# LPCAT4 – Lysophospholipid acyltransferase LPCAT4 in Homo sapiens (entries 1 to 155 of 310)

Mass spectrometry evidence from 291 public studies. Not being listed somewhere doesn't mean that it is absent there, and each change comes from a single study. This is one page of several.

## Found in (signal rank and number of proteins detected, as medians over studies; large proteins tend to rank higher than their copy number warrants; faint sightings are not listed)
- jejunal enteroids | no. 520 of 6700 (1 study)
- intestinal epithelial cell monolayers | no. 720 of 5500 (1 study)
- Purkinje cells | no. 580 of 3400 (1 study)
- NCI-H929 cells | no. 1300 of 8500 (1 study)
- intestinal organoid monolayers (Homo sapiens with microbial community) | no. 1200 of 6300 (1 study)
- enteroids | no. 1500 of 6300 (1 study)
- PSN1 cells | no. 1800 of 8900 (1 study)
- jejunal mucosa | no. 1600 of 6400 (1 study)
- rectal cancer | no. 1300 of 4000 (1 study)
- dentate gyrus | no. 1700 of 4900 (1 study)
- pancreatic cancer cell lines | no. 1500 of 3500 (1 study)
- white matter | no. 2100 of 6900 (1 study)
- T2 cells | no. 1800 of 4700 (1 study)
- bronchial epithelial cells | no. 1700 of 3700 (1 study)
- VM-Cub-1 cells | no. 1400 of 2400 (1 study)
- SCaBER cells | no. 2100 of 5400 (1 study)
- cardiac microtissue | no. 1700 of 3300 (1 study)
- RH36 cells | no. 1900 of 4300 (1 study)
- N/TERT-1 keratinocytes | no. 2500 of 6900 (1 study)
- jejunal enterocytes | no. 2300 of 6200 (1 study)
- iPSC-derived endothelial cells | no. 2500 of 6700 (1 study)
- aortic smooth muscle cells | no. 2200 of 5300 (1 study)
- cerebellum | no. 1800 of 3300 (1 study)
- colon goblet cells | no. 2600 of 6800 (1 study)
- SU.86.86 cells | no. 2900 of 7900 (1 study)
- HT-29 cells | no. 2800 of 7500 (5 studies, 1500 to 4600)
- iPSC-derived cardiomyocytes | no. 2600 of 6000 (3 studies, 2200 to 3300)
- KM12SM cells | no. 2800 of 6700 (1 study)
- CD4+ T cells | no. 3100 of 7700 (2 studies, 2900 to 3200)
- frontal cortex | no. 2000 of 3300 (1 study)
- pancreas | no. 2800 of 6200 (1 study)
- JJN-3 cells | no. 3300 of 8400 (1 study)
- CA1 region of hippocampus | no. 2600 of 5300 (1 study)
- bile duct | no. 2400 of 4600 (1 study)
- temporal cortex | no. 2500 of 4800 (2 studies, 2300 to 2700)
- PEO1 cells | no. 2900 of 6300 (1 study)
- proximal tubular epithelial cells | no. 2900 of 6400 (1 study)
- pancreatic tumor epithelium | no. 2100 of 3200 (1 study)
- colorectal adenoma | no. 2900 of 6300 (2 studies, 2600 to 3300)
- prefrontal cortex | no. 3400 of 8500 (1 study)
- exocrine pancreas parenchyma | no. 2900 of 5900 (1 study)
- perirhinal cortex | no. 2600 of 4900 (1 study)
- iPSC-derived dopaminergic neurons | no. 3500 of 8800 (1 study)
- RD cells | no. 3300 of 7700 (2 studies, 2500 to 4200)
- EA.hy926 cells | no. 3400 of 7900 (2 studies, 2400 to 4400)
- pancreatic cancer cells | no. 3000 of 5900 (2 studies, 2700 to 3200)
- kidney | no. 3100 of 6400 (1 study)
- OECM-1 cells | no. 3200 of 6700 (1 study)
- MCF10A cells | no. 3200 of 6800 (6 studies, 1800 to 4100)
- DAOY cells | no. 3000 of 5900 (2 studies, 2700 to 3300)
- HMy2.C1R cells | no. 3500 of 7700 (1 study)
- iPSC-derived neurons | no. 3400 of 7500 (4 studies, 2800 to 4200)
- OCI-AML2 cells | no. 2600 of 4400 (1 study)
- urothelial cells (Homo sapiens with BK polyomavirus) | no. 3500 of 7500 (1 study)
- 2-cell embryo | no. 3100 of 6100 (1 study)
- AGS cells | no. 2900 of 5300 (3 studies, 2900 to 3900)
- mesenchymal stem cells | no. 3300 of 6800 (1 study)
- hippocampus | no. 2800 of 4700 (2 studies)
- LS1034 cells | no. 3600 of 7900 (1 study)
- NCI-H292 cells | no. 3100 of 6000 (1 study)
- urothelial cells | no. 3500 of 7500 (1 study)
- entorhinal cortex | no. 2800 of 4800 (1 study)
- DU145 cells | no. 3200 of 6200 (2 studies, 2500 to 3900)
- organotypic epidermis | no. 3400 of 6700 (1 study)
- cultured cancer cells | no. 3800 of 8300 (1 study)
- Hs 578T cells | no. 3100 of 5800 (1 study)
- induced pluripotent stem cells | no. 3700 of 7900 (6 studies, 3000 to 4800)
- substantia nigra | no. 3000 of 5000 (2 studies, 2900 to 3000)
- HaCaT cells | no. 3900 of 9000 (2 studies, 3600 to 4200)
- TT cells | no. 3800 of 8100 (1 study)
- KM12C cells | no. 3500 of 6800 (1 study)
- VL-17A cells | no. 3300 of 6100 (1 study)
- HT-1080 cells | no. 4000 of 8500 (2 studies, 3900 to 4000)
- SK-BR-3 cells | no. 3200 of 5600 (1 study)
- dermal fibroblasts | no. 3700 of 7100 (2 studies, 3500 to 3800)
- H441 cells | no. 3800 of 7700 (2 studies, 3100 to 4600)
- renal proximal tubular epithelial cells | no. 3800 of 7500 (1 study)
- skin organoid epidermis | no. 3700 of 7100 (1 study)
- brain | no. 3300 of 5500 (2 studies, 2800 to 3800)
- MDA-MB-231-LM2 cells | no. 3300 of 5600 (1 study)
- CD4+ CAR-T cells | no. 3200 of 5100 (1 study)
- HFFF-TERT fibroblasts (Homo sapiens with Human betaherpesvirus 5) | no. 3500 of 6200 (1 study)
- SUM159PT cells | no. 3300 of 5400 (2 studies)
- cholangiocytes | no. 3800 of 7500 (1 study)
- iPSC-derived astrocytes | no. 3500 of 6000 (2 studies, 3300 to 3600)
- AsPC-1 cells | no. 3600 of 6700 (1 study)
- A549 cells (Homo sapiens with Influenza A virus) | no. 4200 of 8800 (2 studies, 3600 to 4800)
- transplanted colon organoids | no. 3700 of 6700 (1 study)
- colorectal cancer organoids | no. 3600 of 6300 (2 studies, 3200 to 3900)
- embryonic stem cells | no. 3800 of 7100 (2 studies)
- renal proximal tubular epithelial cells (Homo sapiens with BK polyomavirus) | no. 3900 of 7500 (1 study)
- brain microvascular endothelial cells | no. 3600 of 6300 (2 studies, 3100 to 4200)
- A549 cells | no. 4100 of 7900 (11 studies, middle half 3200 to 4600)
- pancreatic stroma | no. 3400 of 5300 (1 study)
- prostate cancer cells | no. 4200 of 8400 (2 studies, 2000 to 6400)
- HCT116 cells | no. 3900 of 7200 (11 studies, middle half 3400 to 5100)
- U2OS cells | no. 4200 of 8000 (5 studies, 2800 to 5300)
- cultured breast cell line | no. 3900 of 6900 (1 study)
- peripheral blood leukemia cells | no. 3500 of 5500 (1 study)
- liver sinusoidal endothelial cells | no. 3900 of 6800 (1 study)
- astrocytes (Homo sapiens with Human immunodeficiency virus 1 with Severe acute respiratory syndrome coronavirus 2) | no. 3500 of 5600 (1 study)
- LS180 cells | no. 4900 of 11000 (1 study)
- trophectoderm-like cells | no. 4400 of 8600 (1 study)
- kidney endothelial cells | no. 4400 of 8500 (1 study)
- KM12 cells | no. 3900 of 6700 (1 study)
- THP-1 cells | no. 3300 of 4800 (1 study)
- HPAF-II cells | no. 3400 of 4900 (1 study)
- T cells | no. 3500 of 5100 (1 study)
- MDA-MB-468 cells | no. 3600 of 5600 (1 study)
- bladder cancer cell lines | no. 3400 of 4900 (1 study)
- BT-20 cells | no. 4400 of 8100 (1 study)
- HCT-15 cells | no. 3600 of 5400 (1 study)
- H4 cells | no. 3500 of 5100 (1 study)
- HUVEC | no. 4300 of 7500 (4 studies, 2300 to 5900)
- H1299 cells | no. 4300 of 7500 (2 studies, 4100 to 4400)
- hTERT RPE-1 cells | no. 4300 of 7800 (2 studies, 3800 to 4900)
- A549-hACE2 cells (Homo sapiens with Severe acute respiratory syndrome coronavirus 2) | no. 4000 of 6700 (1 study)
- leukemic stem/progenitor cells | no. 4400 of 7800 (1 study)
- SW1463 cells | no. 4600 of 8600 (1 study)
- astrocytes (Homo sapiens with Severe acute respiratory syndrome coronavirus 2) | no. 3700 of 5600 (1 study)
- heart left ventricle | no. 4100 of 6800 (2 studies, 3000 to 5200)
- A549 cells (Homo sapiens with Simian adenovirus Y25 with Severe acute respiratory syndrome coronavirus 2) | no. 4000 of 6400 (1 study)
- colon organoids | no. 4300 of 7500 (1 study)
- A375 cells | no. 4400 of 8000 (5 studies, 3200 to 5600)
- astrocytes | no. 3700 of 5600 (1 study)
- LM2 cells | no. 4300 of 7400 (1 study)
- skin fibroblasts | no. 4300 of 7300 (2 studies, 3700 to 4900)
- A549-hACE2 cells | no. 4100 of 6700 (1 study)
- MDA-MB-231 cells | no. 4400 of 7700 (7 studies, 3100 to 6100)
- MIA PaCa-2 cells | no. 4200 of 7000 (3 studies, 3900 to 5000)
- lung endothelial cells | no. 4600 of 8500 (1 study)
- HEK293T cells | no. 4600 of 8200 (6 studies, 3500 to 6800)
- CD8+ CAR-T cells | no. 4000 of 6400 (1 study)
- T47D cells | no. 3800 of 5600 (1 study)
- craniopharyngioma | no. 3700 of 5300 (1 study)
- OVCAR-3 cells | no. 4700 of 8700 (2 studies, 4600 to 4800)
- brain endothelial cells | no. 4700 of 8500 (1 study)
- GAMG cells | no. 4100 of 6600 (1 study)
- patient-derived tumoroids | no. 4200 of 6600 (1 study)
- induced neurons | no. 4800 of 8700 (2 studies, 4500 to 5000)
- Flp-In T-REx 293 cells | no. 4700 of 8300 (1 study)
- fibroblasts | no. 4400 of 7300 (3 studies, 2100 to 5300)
- PC-3 cells | no. 4500 of 7500 (5 studies, 2100 to 5100)
- fibroblasts (Homo sapiens with Murine respirovirus) | no. 4400 of 7300 (1 study)
- iPSC-derived midbrain dopaminergic neurons | no. 4300 of 6800 (2 studies, 3600 to 4900)
- peripheral blood AML blasts | no. 3900 of 5500 (1 study)
- GP2d cells | no. 4100 of 6200 (1 study)
- KYSE-270 cells | no. 4700 of 8300 (1 study)
- endothelial colony forming cells | no. 4800 of 8300 (1 study)
- MM.1S cells | no. 4100 of 6100 (4 studies, 3500 to 4600)
- COR-L24 cells | no. 4800 of 8500 (1 study)
- lung adenocarcinoma cells | no. 4400 of 7100 (2 studies, 3100 to 5800)
- umbilical vein endothelial cells | no. 4300 of 6500 (1 study)
- IMR-90 cells | no. 4600 of 7500 (1 study)
- ME-1 cells | no. 4000 of 5800 (1 study)